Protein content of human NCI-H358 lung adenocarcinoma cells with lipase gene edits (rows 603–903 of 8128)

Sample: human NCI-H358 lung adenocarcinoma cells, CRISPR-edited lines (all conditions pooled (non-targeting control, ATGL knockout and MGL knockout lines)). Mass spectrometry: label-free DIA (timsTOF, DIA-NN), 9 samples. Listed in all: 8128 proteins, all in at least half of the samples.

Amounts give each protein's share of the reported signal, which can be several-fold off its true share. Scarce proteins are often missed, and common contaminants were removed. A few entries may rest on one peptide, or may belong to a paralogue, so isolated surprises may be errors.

Symbol	Accession	Description	Abundance (%)
DDX1	Q92499	ATP-dependent RNA helicase DDX1	0.034
DAD1	P61803	Dolichyl-diphosphooligosaccharide--protein glycosyltransferase subunit DAD1	0.034
IARS1	P41252	Isoleucine--tRNA ligase, cytoplasmic	0.034
FEN1	P39748	Flap endonuclease 1	0.034
FAU	P62861	Ubiquitin-like FUBI-ribosomal protein eS30 fusion protein	0.034
NPEPPS	P55786	Puromycin-sensitive aminopeptidase	0.034
SF3B3	Q15393	Splicing factor 3B subunit 3	0.034
UBE2D3	P61077	Ubiquitin-conjugating enzyme E2 D3	0.034
SLIRP	Q9GZT3	SRA stem-loop-interacting RNA-binding protein, mitochondrial	0.034
BOLA2	Q9H3K6	BolA-like protein 2	0.034
ATP1B1	P05026	Sodium/potassium-transporting ATPase subunit beta-1	0.033
PLS3	P13797	Plastin-3	0.033
PSMB6	P28072	Proteasome subunit beta type-6	0.033
GNAI2	P04899	Guanine nucleotide-binding protein G(i) subunit alpha-2	0.033
NOP56	O00567	Nucleolar protein 56	0.033
ACIN1	Q9UKV3	Apoptotic chromatin condensation inducer in the nucleus	0.033
ATP5PD	O75947	ATP synthase peripheral stalk subunit d, mitochondrial	0.033
EIF3C	Q99613	Eukaryotic translation initiation factor 3 subunit C	0.033
PSMA2	P25787	Proteasome subunit alpha type-2	0.033
NDUFA4	O00483	Cytochrome c oxidase subunit NDUFA4	0.033
QARS1	P47897	Glutamine--tRNA ligase	0.033
EIF3B	P55884	Eukaryotic translation initiation factor 3 subunit B	0.033
CAPNS1	P04632	Calpain small subunit 1	0.033
VPS35	Q96QK1	Vacuolar protein sorting-associated protein 35	0.033
DTYMK	P23919	Thymidylate kinase	0.032
CAND1	Q86VP6	Cullin-associated NEDD8-dissociated protein 1	0.032
SRSF10	O75494	Serine/arginine-rich splicing factor 10	0.032
EFHD2	Q96C19	EF-hand domain-containing protein D2	0.032
U2AF1	Q01081	Splicing factor U2AF 35 kDa subunit	0.032
ITPA	Q9BY32	Inosine triphosphate pyrophosphatase	0.032
SEC11A	P67812	Signal peptidase complex catalytic subunit SEC11A	0.032
CALU	O43852	Calumenin	0.032
SF3B2	Q13435	Splicing factor 3B subunit 2	0.032
AIP	O00170	AH receptor-interacting protein	0.032
NSUN2	Q08J23	RNA cytosine C(5)-methyltransferase NSUN2	0.032
NOP58	Q9Y2X3	Nucleolar protein 58	0.032
ESRP1	Q6NXG1	Epithelial splicing regulatory protein 1	0.032
PFKP	Q01813	ATP-dependent 6-phosphofructokinase, platelet type	0.032
MCM6	Q14566	DNA replication licensing factor MCM6	0.032
PSMA5	P28066	Proteasome subunit alpha type-5	0.032
LARS1	Q9P2J5	Leucine--tRNA ligase, cytoplasmic	0.032
DCAF7	P61962	DDB1- and CUL4-associated factor 7	0.032
GMPS	P49915	GMP synthase [glutamine-hydrolyzing]	0.032
SF1	Q15637	Splicing factor 1	0.032
TMX1	Q9H3N1	Thioredoxin-related transmembrane protein 1	0.032
UBA2	Q9UBT2	SUMO-activating enzyme subunit 2	0.032
DYNLL1	P63167	Dynein light chain 1, cytoplasmic	0.032
CDC42	P60953	Cell division control protein 42 homolog	0.031
NUDC	Q9Y266	Nuclear migration protein nudC	0.031
SH3BGRL3	Q9H299	SH3 domain-binding glutamic acid-rich-like protein 3	0.031
LYPLA1	O75608	Acyl-protein thioesterase 1	0.031
DPM1	O60762	Dolichol-phosphate mannosyltransferase subunit 1	0.031
DERL1	Q9BUN8	Derlin-1	0.031
PGAM5	Q96HS1	Serine/threonine-protein phosphatase PGAM5, mitochondrial	0.031
GLRX3	O76003	Glutaredoxin-3	0.031
PPA2	Q9H2U2	Inorganic pyrophosphatase 2, mitochondrial	0.031
INF2	Q27J81	Inverted formin-2	0.031
ARPC2	O15144	Actin-related protein 2/3 complex subunit 2	0.031
PSAT1	Q9Y617	Phosphoserine aminotransferase	0.031
SDC1	P18827	Syndecan-1	0.031
COX5A	P20674	Cytochrome c oxidase subunit 5A, mitochondrial	0.031
RPS15	P62841	Small ribosomal subunit protein uS19	0.031
F11R	Q9Y624	Junctional adhesion molecule A	0.031
ETFB	P38117	Electron transfer flavoprotein subunit beta	0.031
GFUS	Q13630	GDP-L-fucose synthase	0.031
VPS4A	Q9UN37	Vacuolar protein sorting-associated protein 4A	0.031
CTNNB1	P35222	Catenin beta-1	0.031
PFDN5	Q99471	Prefoldin subunit 5	0.031
PFN2	P35080	Profilin-2	0.031
PDHA1	P08559	Pyruvate dehydrogenase E1 component subunit alpha, somatic form, mitochondrial	0.031
PSMD11	O00231	26S proteasome non-ATPase regulatory subunit 11	0.03
RPA3	P35244	Replication protein A 14 kDa subunit	0.03
HNRNPAB	Q99729	Heterogeneous nuclear ribonucleoprotein A/B	0.03
AHNAK2	Q8IVF2	Protein AHNAK2	0.03
DCTPP1	Q9H773	dCTP pyrophosphatase 1	0.03
MAPRE1	Q15691	Microtubule-associated protein RP/EB family member 1	0.03
ARPC5L	Q9BPX5	Actin-related protein 2/3 complex subunit 5-like protein	0.03
USP10	Q14694	Ubiquitin carboxyl-terminal hydrolase 10	0.03
GPS1	Q13098	COP9 signalosome complex subunit 1	0.03
PPT1	P50897	Palmitoyl-protein thioesterase 1	0.03
ITGB1	P05556	Integrin beta-1	0.03
ERO1A	Q96HE7	ERO1-like protein alpha	0.03
MAPK9	P45984	Mitogen-activated protein kinase 9	0.03
CTBP1	Q13363	C-terminal-binding protein 1	0.03
HARS1	P12081	Histidine--tRNA ligase, cytoplasmic	0.03
CLTA	P09496	Clathrin light chain A	0.03
TRAP1	Q12931	Heat shock protein 75 kDa, mitochondrial	0.03
ADGRA3	Q8IWK6	Adhesion G protein-coupled receptor A3	0.029
GORASP2	Q9H8Y8	Golgi reassembly-stacking protein 2	0.029
GART	P22102	Trifunctional purine biosynthetic protein adenosine-3	0.029
CNN2	Q99439	Calponin-2	0.029
UBE2E2	Q96LR5	Ubiquitin-conjugating enzyme E2 E2	0.029
RARS1	P54136	Arginine--tRNA ligase, cytoplasmic	0.029
CTSB	P07858	Cathepsin B	0.029
EIF4B	P23588	Eukaryotic translation initiation factor 4B	0.029
SRP68	Q9UHB9	Signal recognition particle subunit SRP68	0.029
ATP5ME	P56385	ATP synthase F(0) complex subunit e, mitochondrial	0.029
MTHFD1L	Q6UB35	Monofunctional C1-tetrahydrofolate synthase, mitochondrial	0.029
SSB	P05455	Lupus La protein	0.029
SORD	Q00796	Sorbitol dehydrogenase	0.029
EPRS1	P07814	Bifunctional glutamate/proline--tRNA ligase	0.029
MARCKS	P29966	Myristoylated alanine-rich C-kinase substrate	0.029
MT2A	P02795	Metallothionein-2	0.029
HMGB2	P26583	High mobility group protein B2	0.029
SSR4	P51571	Translocon-associated protein subunit delta	0.029
CASP8	Q14790	Caspase-8	0.029
YWHAH	Q04917	14-3-3 protein eta	0.029
MCM4	P33991	DNA replication licensing factor MCM4	0.029
AK1	P00568	Adenylate kinase isoenzyme 1	0.029
GET3	O43681	ATPase GET3	0.029
XRN2	Q9H0D6	5'-3' exoribonuclease 2	0.029
HYOU1	Q9Y4L1	Hypoxia up-regulated protein 1	0.029
TBCK	Q8TEA7	TBC domain-containing protein kinase-like protein	0.028
CTSC	P53634	Dipeptidyl peptidase 1	0.028
JPT2	Q9H910	Jupiter microtubule associated homolog 2	0.028
TMED9	Q9BVK6	Transmembrane emp24 domain-containing protein 9	0.028
DDX17	Q92841	Probable ATP-dependent RNA helicase DDX17	0.028
RAB14	P61106	Ras-related protein Rab-14	0.028
PPME1	Q9Y570	Protein phosphatase methylesterase 1	0.028
GPX1	P07203	Glutathione peroxidase 1	0.028
STOML2	Q9UJZ1	Stomatin-like protein 2, mitochondrial	0.028
NAA15	Q9BXJ9	N-alpha-acetyltransferase 15, NatA auxiliary subunit	0.028
TUBB6	Q9BUF5	Tubulin beta-6 chain	0.028
HNRNPH2	P55795	Heterogeneous nuclear ribonucleoprotein H2	0.028
SRP14	P37108	Signal recognition particle 14 kDa protein	0.028
ACAT1	P24752	Acetyl-CoA acetyltransferase, mitochondrial	0.028
CPNE1	Q99829	Copine-1	0.028
CAB39	Q9Y376	Calcium-binding protein 39	0.028
DNM2	P50570	Dynamin-2	0.028
MAD2L1	Q13257	Mitotic spindle assembly checkpoint protein MAD2A	0.028
ACP1	P24666	Low molecular weight phosphotyrosine protein phosphatase	0.028
CORO1B	Q9BR76	Coronin-1B	0.028
TXNDC5	Q8NBS9	Thioredoxin domain-containing protein 5	0.027
ITGB6	P18564	Integrin beta-6	0.027
APEX1	P27695	DNA repair nuclease/redox regulator APEX1	0.027
KLK6	Q92876	Kallikrein-6	0.027
MAT2A	P31153	S-adenosylmethionine synthase isoform type-2	0.027
ATP5MF	P56134	ATP synthase F(0) complex subunit f, mitochondrial	0.027
BCAP31	P51572	B-cell receptor-associated protein 31	0.027
NASP	P49321	Nuclear autoantigenic sperm protein	0.027
MYO1B	O43795	Unconventional myosin-Ib	0.027
DDB1	Q16531	DNA damage-binding protein 1	0.027
DNAJB1	P25685	DnaJ homolog subfamily B member 1	0.027
CTNNBL1	Q8WYA6	Beta-catenin-like protein 1	0.027
SLC25A4	P12235	ADP/ATP translocase 1	0.027
UBA6	A0AVT1	Ubiquitin-like modifier-activating enzyme 6	0.027
WARS1	P23381	Tryptophan--tRNA ligase, cytoplasmic	0.026
UBE2L3	P68036	Ubiquitin-conjugating enzyme E2 L3	0.026
PABPC4	Q13310	Polyadenylate-binding protein 4	0.026
EPCAM	P16422	Epithelial cell adhesion molecule	0.026
CAMK2D	Q13557	Calcium/calmodulin-dependent protein kinase type II subunit delta	0.026
CYC1	P08574	Cytochrome c1, heme protein, mitochondrial	0.026
ARF6	P62330	ADP-ribosylation factor 6	0.026
PDAP1	Q13442	28 kDa heat- and acid-stable phosphoprotein	0.026
TPD52	P55327	Tumor protein D52	0.026
PDCD6IP	Q8WUM4	Programmed cell death 6-interacting protein	0.026
EIF4G2	P78344	Eukaryotic translation initiation factor 4 gamma 2	0.026
IL18	Q14116	Interleukin-18	0.026
GEMIN4	P57678	Gem-associated protein 4	0.026
MOB1B/MOB1A	Q7L9L4	MOB kinase activator 1B	0.026
CYCS	P99999	Cytochrome c	0.026
ARPC5	O15511	Actin-related protein 2/3 complex subunit 5	0.026
CTPS1	P17812	CTP synthase 1	0.026
PAK2	Q13177	Serine/threonine-protein kinase PAK 2	0.026
PSME2	Q9UL46	Proteasome activator complex subunit 2	0.026
API5	Q9BZZ5	Apoptosis inhibitor 5	0.026
CDK1	P06493	Cyclin-dependent kinase 1	0.026
PSMD6	Q15008	26S proteasome non-ATPase regulatory subunit 6	0.026
ADAR	P55265	Double-stranded RNA-specific adenosine deaminase	0.026
PSMD9	O00233	26S proteasome non-ATPase regulatory subunit 9	0.026
GPD2	P43304	Glycerol-3-phosphate dehydrogenase, mitochondrial	0.026
NIPSNAP1	Q9BPW8	Protein NipSnap homolog 1	0.026
JUP	P14923	Junction plakoglobin	0.026
LAP3	P28838	Cytosol aminopeptidase	0.026
LRRC47	Q8N1G4	Leucine-rich repeat-containing protein 47	0.026
PDCD5	O14737	Programmed cell death protein 5	0.026
RPA2	P15927	Replication protein A 32 kDa subunit	0.026
RPS10	P46783	Small ribosomal subunit protein eS10	0.025
RAB2A	P61019	Ras-related protein Rab-2A	0.025
PGM1	P36871	Phosphoglucomutase-1	0.025
NSF	P46459	Vesicle-fusing ATPase	0.025
SRSF11	Q05519	Serine/arginine-rich splicing factor 11	0.025
PYCR1	P32322	Pyrroline-5-carboxylate reductase 1, mitochondrial	0.025
ABCF1	Q8NE71	ATP-binding cassette sub-family F member 1	0.025
CHRAC1	Q9NRG0	Chromatin accessibility complex protein 1	0.025
ESD	P10768	S-formylglutathione hydrolase	0.025
CNBP	P62633	CCHC-type zinc finger nucleic acid binding protein	0.025
TGM2	P21980	Protein-glutamine gamma-glutamyltransferase 2	0.025
PTPA	Q15257	Serine/threonine-protein phosphatase 2A activator	0.025
IPO7	O95373	Importin-7	0.025
KIF5B	P33176	Kinesin-1 heavy chain	0.025
HADH	Q16836	Hydroxyacyl-coenzyme A dehydrogenase, mitochondrial	0.025
TUBA1A	Q71U36	Tubulin alpha-1A chain	0.025
FKBP10	Q96AY3	Peptidyl-prolyl cis-trans isomerase FKBP10	0.025
ECI1	P42126	Enoyl-CoA delta isomerase 1, mitochondrial	0.025
CAPRIN1	Q14444	Caprin-1	0.025
SNRPD1	P62314	Small nuclear ribonucleoprotein Sm D1	0.025
SMS	P52788	Spermine synthase	0.025
OLA1	Q9NTK5	Obg-like ATPase 1	0.025
OSTF1	Q92882	Osteoclast-stimulating factor 1	0.025
SEC24C	P53992	Protein transport protein Sec24C	0.025
NPC2	P61916	NPC intracellular cholesterol transporter 2	0.025
ANP32E	Q9BTT0	Acidic leucine-rich nuclear phosphoprotein 32 family member E	0.025
USP14	P54578	Ubiquitin carboxyl-terminal hydrolase 14	0.025
EPHA2	P29317	Ephrin type-A receptor 2	0.025
LMNB2	Q03252	Lamin-B2	0.025
EIF3H	O15372	Eukaryotic translation initiation factor 3 subunit H	0.025
UCHL3	P15374	Ubiquitin carboxyl-terminal hydrolase isozyme L3	0.024
TMEM33	P57088	Transmembrane protein 33	0.024
CALM1/CALM2/CALM3	P0DP23	Calmodulin-1	0.024
MTCH2	Q9Y6C9	Mitochondrial carrier homolog 2	0.024
FKBP4	Q02790	Peptidyl-prolyl cis-trans isomerase FKBP4	0.024
MYG1	Q9HB07	MYG1 exonuclease	0.024
RPN2	P04844	Dolichyl-diphosphooligosaccharide--protein glycosyltransferase subunit 2	0.024
SRP72	O76094	Signal recognition particle subunit SRP72	0.024
PUF60	Q9UHX1	Poly(U)-binding-splicing factor PUF60	0.024
APEH	P13798	Acylamino-acid-releasing enzyme	0.024
PSIP1	O75475	PC4 and SFRS1-interacting protein	0.024
SNRPA	P09012	U1 small nuclear ribonucleoprotein A	0.024
PYGL	P06737	Glycogen phosphorylase, liver form	0.024
XPO1	O14980	Exportin-1	0.024
L1RE1	Q9UN81	LINE-1 retrotransposable element ORF1 protein	0.024
PPID	Q08752	Peptidyl-prolyl cis-trans isomerase D	0.024
PPP3CA	Q08209	Protein phosphatase 3 catalytic subunit alpha	0.024
PRDX4	Q13162	Peroxiredoxin-4	0.024
SF3A3	Q12874	Splicing factor 3A subunit 3	0.024
AP1B1	Q10567	AP-1 complex subunit beta-1	0.024
CBX3	Q13185	Chromobox protein homolog 3	0.024
CYRIB	Q9NUQ9	CYFIP-related Rac1 interactor B	0.024
UROD	P06132	Uroporphyrinogen decarboxylase	0.024
RAC2	P15153	Ras-related C3 botulinum toxin substrate 2	0.024
ADK	P55263	Adenosine kinase	0.024
COX6C	P09669	Cytochrome c oxidase subunit 6C	0.024
PRPF19	Q9UMS4	Pre-mRNA-processing factor 19	0.024
SCP2	P22307	Sterol carrier protein 2	0.023
BOP1	Q14137	Ribosome biogenesis protein BOP1	0.023
ACTC1	P68032	Actin, alpha cardiac muscle 1	0.023
UBQLN1	Q9UMX0	Ubiquilin-1	0.023
SUGT1	Q9Y2Z0	Protein SGT1 homolog	0.023
LARP1	Q6PKG0	La-related protein 1	0.023
NAPRT	Q6XQN6	Nicotinate phosphoribosyltransferase	0.023
EIF3F	O00303	Eukaryotic translation initiation factor 3 subunit F	0.023
UQCRH	P07919	Cytochrome b-c1 complex subunit 6, mitochondrial	0.023
ATP5PB	P24539	ATP synthase peripheral stalk subunit b, mitochondrial	0.023
COMT	P21964	Catechol O-methyltransferase	0.023
SYPL1	Q16563	Synaptophysin-like protein 1	0.023
SLC7A5	Q01650	Large neutral amino acids transporter small subunit 1	0.023
ERP44	Q9BS26	Endoplasmic reticulum resident protein 44	0.023
ADIRF	Q15847	Adipogenesis regulatory factor	0.023
RAB5C	P51148	Ras-related protein Rab-5C	0.023
SEC31A	O94979	Protein transport protein Sec31A	0.023
PABPN1	Q86U42	Polyadenylate-binding protein 2	0.023
DPYSL2	Q16555	Dihydropyrimidinase-related protein 2	0.023
TOMM40	O96008	Mitochondrial import receptor subunit TOM40 homolog	0.023
SRSF6	Q13247	Serine/arginine-rich splicing factor 6	0.023
MCTS1	Q9ULC4	Malignant T-cell-amplified sequence 1	0.023
ATP5F1C	P36542	ATP synthase F(1) complex subunit gamma, mitochondrial	0.023
AP2B1	P63010	AP-2 complex subunit beta	0.023
SEC23B	Q15437	Protein transport protein Sec23B	0.023
CNDP2	Q96KP4	Cytosolic non-specific dipeptidase	0.023
BUB3	O43684	Mitotic checkpoint protein BUB3	0.023
STAU1	O95793	Double-stranded RNA-binding protein Staufen homolog 1	0.023
NARS1	O43776	Asparagine--tRNA ligase, cytoplasmic	0.023
PSMB2	P49721	Proteasome subunit beta type-2	0.023
MYO1C	O00159	Unconventional myosin-Ic	0.023
ARL3	P36405	ADP-ribosylation factor-like protein 3	0.023
EIF3G	O75821	Eukaryotic translation initiation factor 3 subunit G	0.023
COPS4	Q9BT78	COP9 signalosome complex subunit 4	0.022
EFTUD2	Q15029	116 kDa U5 small nuclear ribonucleoprotein component	0.022
TES	Q9UGI8	Testin	0.022
BAG6	P46379	Large proline-rich protein BAG6	0.022
PDCD6	O75340	Programmed cell death protein 6	0.022
USP5	P45974	Ubiquitin carboxyl-terminal hydrolase 5	0.022
VCL	P18206	Vinculin	0.022
AP2S1	P53680	AP-2 complex subunit sigma	0.022
EML4	Q9HC35	Echinoderm microtubule-associated protein-like 4	0.022
COPB2	P35606	Coatomer subunit beta'	0.022
CSDE1	O75534	Cold shock domain-containing protein E1	0.022
PSMD3	O43242	26S proteasome non-ATPase regulatory subunit 3	0.022
ETFA	P13804	Electron transfer flavoprotein subunit alpha, mitochondrial	0.022
TM9SF3	Q9HD45	Transmembrane 9 superfamily member 3	0.022
TXNRD1	Q16881	Thioredoxin reductase 1, cytoplasmic	0.022
SBDS	Q9Y3A5	Ribosome maturation protein SBDS	0.022
RPL36AL	Q969Q0	Ribosomal protein eL42-like	0.022
LRRC40	Q9H9A6	Leucine-rich repeat-containing protein 40	0.022
SH3BGRL	O75368	Adapter SH3BGRL	0.022
ENOPH1	Q9UHY7	Enolase-phosphatase E1	0.022
ELOB	Q15370	Elongin-B	0.022
PSMD1	Q99460	26S proteasome non-ATPase regulatory subunit 1	0.022
CYB5B	O43169	Cytochrome b5 type B	0.022
CHP1	Q99653	Calcineurin B homologous protein 1	0.022
LYN	P07948	Tyrosine-protein kinase Lyn	0.022
RRM2	P31350	Ribonucleoside-diphosphate reductase subunit M2	0.022
THRAP3	Q9Y2W1	Thyroid hormone receptor-associated protein 3	0.022
RBM14	Q96PK6	RNA-binding protein 14	0.022
KHNYN	O15037	Protein KHNYN	0.022
PRMT1	Q99873	Protein arginine N-methyltransferase 1	0.022
NHP2	Q9NX24	H/ACA ribonucleoprotein complex subunit 2	0.022
COPB1	P53618	Coatomer subunit beta	0.022
TBCA	O75347	Tubulin-specific chaperone A	0.022
SURF4	O15260	Surfeit locus protein 4	0.022